== RH8 – DEAD-box ATP-dependent RNA helicase 8, Arabidopsis thaliana ==

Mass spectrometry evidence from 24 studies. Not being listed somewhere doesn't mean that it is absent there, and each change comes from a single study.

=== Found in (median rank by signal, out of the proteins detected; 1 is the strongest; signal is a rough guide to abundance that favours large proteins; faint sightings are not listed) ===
* seed — rank 1600 of 7800 (1 study)
* rosette — rank 1100 of 2500 (1 study)
* whole plant — rank 3100 of 8500 (2 studies, 1800 to 4300)
* seedling — rank 2500 of 5000 (9 studies, middle half 2300 to 3200)
* root — rank 3000 of 6600 (5 studies, 1100 to 3300)
* mature pollen — rank 2400 of 3700 (1 study)

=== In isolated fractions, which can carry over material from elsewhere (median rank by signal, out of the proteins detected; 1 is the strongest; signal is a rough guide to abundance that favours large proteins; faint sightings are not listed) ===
* cultured cells, clathrin-coated vesicles — rank 820 of 3400 (1 study)
* root, plasma membrane — rank 1100 of 4800 (1 study)

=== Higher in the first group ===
* seeds of Arabidopsis thaliana accession Cvi-0 vs seeds of Arabidopsis thaliana accession Col-0 | Cvi-0 vs Col-0, imbibed seeds, polysomal fraction | 2.1-fold (n=3)

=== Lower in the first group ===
* whole seedlings of Arabidopsis thaliana Col-0 grown 3 days in the dark | 72 h white light vs 0 h (etiolated) | 2.4-fold (n=3)
* whole seedlings of Arabidopsis thaliana Col-0 grown 3 days in the dark | 96 h white light vs 0 h (etiolated) | 2.6-fold (n=3)
* Arabidopsis thaliana Col-0 plants | nitrogen starvation vs control with nitrogen | 2.6-fold (n=4)
* Arabidopsis thaliana plants | nitrogen starvation vs control with nitrogen, in atg5 knockout | 2.3-fold (n=4)
* Arabidopsis thaliana plants | nitrogen starvation vs control with nitrogen, in atg7 knockout | 2-fold (n=4)
* Arabidopsis thaliana plants | nitrogen starvation vs control with nitrogen, in atg8 nine-gene mutant | 1.8-fold (n=4)

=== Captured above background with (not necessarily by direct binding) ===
* streptavidin pull-downs from roots of Arabidopsis thaliana seedlings fed biotin | CASP1-TurboID vs plasma membrane TurboID (SYP122) | 5.3-fold (n=3)
* anti-GFP pull-downs from Arabidopsis thaliana seedlings | GFP-AGO1 pull-down vs Col-0 (no GFP) control pull-down, both after 1 h at 37°C | 28-fold (n=4)
* anti-GFP pull-downs from three-week-old Arabidopsis thaliana plants | SWI3D-YFP pull-down vs YFP-only control | quantified only in SWI3D bait (n=3)